# TNFAIP8L2 – Tumor necrosis factor alpha-induced protein 8-like protein 2 in Homo sapiens

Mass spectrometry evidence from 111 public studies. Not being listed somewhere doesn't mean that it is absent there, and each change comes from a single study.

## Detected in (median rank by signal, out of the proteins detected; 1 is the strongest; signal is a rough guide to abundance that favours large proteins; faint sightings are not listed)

  microglia: #1000 of 7200 (1 study)
  AML blasts: #1000 of 5800 (2 studies, 330 to 1800)
  naive T cells: #1100 of 5400 (1 study)
  memory T cells: #1200 of 5500 (1 study)
  blood neutrophils: #1200 of 4000 (7 studies, 950 to 1700)
  bone marrow: #1300 of 3800 (2 studies, 720 to 1800)
  mobilized peripheral blood CD34+ cells: #1900 of 8300 (1 study)
  THP-1 cells (Homo sapiens with Mycobacterium marinum): #1200 of 3100 (1 study)
  monocytes (Homo sapiens with Zika virus): #1100 of 2800 (1 study)
  leukemic stem/progenitor cells: #1900 of 7800 (1 study)
  OCI-AML3 cells: #1400 of 4100 (3 studies, 1300 to 2000)
  monocytes: #1200 of 2900 (4 studies, 1100 to 1500)
  monocyte-derived macrophages: #1700 of 5700 (5 studies, 1200 to 2800)
  neutrophils: #1200 of 2900 (5 studies, 980 to 1600)
  THP-1 cells (Homo sapiens with Semliki Forest virus): #1600 of 4900 (1 study)
  SKM-1 cells: #1800 of 6000 (1 study)
  peripheral blood leukemia cells: #1900 of 5600 (3 studies, 1600 to 2100)
  circulating osteoprogenitor cells: #1400 of 2900 (1 study)
  CD34+ bone marrow cells: #1600 of 4100 (1 study)
  CD34+ hematopoietic stem/progenitor cells: #2100 of 7000 (1 study)
  iPSC-derived microglia: #1800 of 4800 (4 studies, 940 to 2400)
  CD8+ T cells: #1300 of 2600 (1 study)
  low-density neutrophils: #1500 of 3200 (1 study)
  peripheral blood AML blasts: #2000 of 5500 (1 study)
  THP-1 cells: #1900 of 5100 (11 studies, middle half 1600 to 2600)
  CD4+CCR6+ T cells: #2000 of 5000 (1 study)
  kidney: #1600 of 2900 (1 study)
  peripheral blood leukocytes: #1900 of 4100 (1 study)
  OCI-AML2 cells: #2400 of 6100 (1 study)
  peripheral blood mononuclear cells: #2400 of 6100 (4 studies, 1100 to 3700)
  iPSC-derived macrophages: #2100 of 4500 (4 studies, 1800 to 2400)
  mature monocyte-derived dendritic cells (Homo sapiens with human herpesvirus 1): #1900 of 3800 (1 study)
  vertebra: #2400 of 5700 (1 study)
  AML cells: #2600 of 6000 (3 studies, 1500 to 3300)
  conventional CD4+ T cells: #1800 of 3000 (1 study)
  regulatory T cells: #1900 of 3100 (1 study)
  MV4-11 cells: #2800 of 6700 (5 studies, 1400 to 3400)
  macrophages: #2100 of 3600 (2 studies, 1900 to 2300)
  THP-1 macrophages: #2500 of 4900 (5 studies, 1000 to 2500)
  acute myeloid leukemia cells: #2300 of 4300 (1 study)
  platelets: #2300 of 3800 (2 studies, 2200 to 2300)
  PLB-985 cells: #2800 of 5900 (1 study)
  Mono-Mac-6 cells: #2900 of 6000 (1 study)
  pelvis: #2700 of 5400 (1 study)
  OCI-AML5 cells: #2900 of 5900 (1 study)
  Kasumi-1 cells: #2500 of 4500 (2 studies, 2000 to 3000)
  U1 cells (Homo sapiens with Human immunodeficiency virus 1): #3100 of 6400 (1 study)
  ML-2 cells: #2900 of 5800 (1 study)
  bronchoalveolar lavage fluid: #2600 of 4600 (1 study)
  MOLM-13 cells: #3000 of 5800 (3 studies, 1400 to 3900)
  NB4 cells: #2700 of 4900 (2 studies, 1400 to 4000)
  blood platelets: #2600 of 4100 (1 study)
  tumor-associated macrophages: #2800 of 4700 (2 studies, 1300 to 4300)
  MUTZ-3 cells: #2600 of 4200 (1 study)
  EOL-1 cells: #3100 of 5900 (1 study)
  T2 cells: #2800 of 4700 (1 study)
  mature monocyte-derived dendritic cells: #2600 of 3800 (1 study)
  monocyte-derived mature dendritic cells (Homo sapiens with Human alphaherpesvirus 1): #2700 of 3900 (1 study)
  CD4+ T cells: #3800 of 7700 (3 studies, 1700 to 5100)
  SET-2 cells: #3300 of 5900 (1 study)
  vertebra bone marrow: #3200 of 5400 (1 study)
  SK-N-BE(2) cells: #3800 of 7600 (1 study)
  intermediate monocytes: #2800 of 4100 (1 study)
  Jurkat cells: #3800 of 7500 (1 study)
  PL-21 cells: #3400 of 5700 (1 study)
  SIG-M5 cells: #3400 of 5800 (1 study)
  HEL92.1.7 cells: #3500 of 5800 (1 study)
  KG-1 cells: #3600 of 6000 (1 study)
  MEG-01 cells: #4000 of 7300 (2 studies, 3900 to 4200)
  head and neck squamous cell carcinoma tumor: #4600 of 9200 (1 study)
  pelvis bone marrow: #3500 of 5500 (1 study)
  skull: #3400 of 5100 (1 study)
  SD-1 cells: #3600 of 5700 (1 study)
  MCF-7 cells: #4100 of 7400 (1 study)
  tonsil: #3400 of 5000 (1 study)
  U-937 cells: #3700 of 5800 (3 studies, 2500 to 4000)
  UT-7 cells: #3700 of 5900 (1 study)
  skin: #3500 of 5200 (1 study)
  MM6 cells: #3800 of 5900 (1 study)
  CD4+ CAR-T cells: #3600 of 5100 (1 study)
  ME-1 cells: #3800 of 5800 (1 study)
  melanoma: #4300 of 7300 (1 study)
  liver: #4300 of 7000 (3 studies, 1200 to 5100)
  breast tumor: #4300 of 6700 (1 study)
  mesenchymal stem cells: #4700 of 7500 (1 study)

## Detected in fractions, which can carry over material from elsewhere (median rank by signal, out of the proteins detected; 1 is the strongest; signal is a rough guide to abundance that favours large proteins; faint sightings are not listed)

  MOLM-14 cells, extracellular vesicles: #740 of 2800 (1 study)
  neuroblastoma xenograft, plasma membrane: #1100 of 4500 (1 study)

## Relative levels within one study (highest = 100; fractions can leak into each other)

  SKM-1 cells 100, OCI-AML3 cells 84, MM1 cells 74, THP-1 cells 73, down to KG-1a cells 10
  TALL-104 cells 100, Kasumi-10 cells 58, TMD5 cells 57, COG-LL-355h cells 44, down to MOLT-3 cells 12
  NOMO-1 cells 100, MOLM-16 cells 58, K562 cells 24

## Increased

  human HL-60 acute myeloid leukemia cells | venetoclax-azacitidine resistant subline vs parental | 3.1× (n=4)
  formalin-fixed paraffin-embedded liver tissue from patients with hepatocellular carcinoma | lymphocyte-rich hepatocellular carcinoma vs adjacent normal tissue | 3.3× (n=13)
  human SEM B-cell acute lymphoblastic leukemia cells carrying an auxin-inducible degron on CTCF | CTCF degradation by IAA (48 h) vs untreated | 1.3× (n=3)
  sonicate fluid from arthroplasty components removed at revision surgery from people | periprosthetic joint infection vs non-infectious arthroplasty failure | 4.4× (n=24)
  human U1 promonocytic cells latently infected with HIV-1 | DON vs untreated | 1.5× (n=3)
  human U1 promonocytic cells latently infected with HIV-1 | DON plus prostratin vs untreated | 1.6× (n=3)
  human U937 promonocytic cells | DON plus prostratin vs untreated | 1.4× (n=3)

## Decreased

  sorted CD14++CD16- classical blood monocytes of adults | ARDS vs healthy control | 7.7× (n=4)
  monocyte-derived myeloid cells from healthy human blood donors vs monocytes from healthy human blood donors | M1 macrophages vs monocytes | 6.6× (n=3)
  monocyte-derived myeloid cells from healthy human blood donors vs monocytes from healthy human blood donors | M2 macrophages vs monocytes | 3.9× (n=3)
  monocyte-derived myeloid cells from healthy human blood donors | CAF-induced MDSC vs immature dendritic cells | 1.7× (n=3)

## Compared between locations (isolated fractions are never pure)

  Homo sapiens | monocytes vs CD8+ T cells | 2.5× higher (n=4)

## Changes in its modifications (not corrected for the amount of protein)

  K177 acetylation (Q6P589): human HAP1 cells | HDAC3 knockout with catalytically inactive HDAC3 vs wild type | 1.8× higher (n=3)
  S5 phosphorylation (Q6P589): human D425 medulloblastoma cells | bFGF (50 ng/ml, 5 min) vs PBS, both with C7 pretreatment | 1.7× lower (n=2)
  S5 phosphorylation (Q6P589): human D425 medulloblastoma cells | bFGF (50 ng/ml, 5 min) vs PBS, both with Prostetin pretreatment | 1.4× lower (n=3)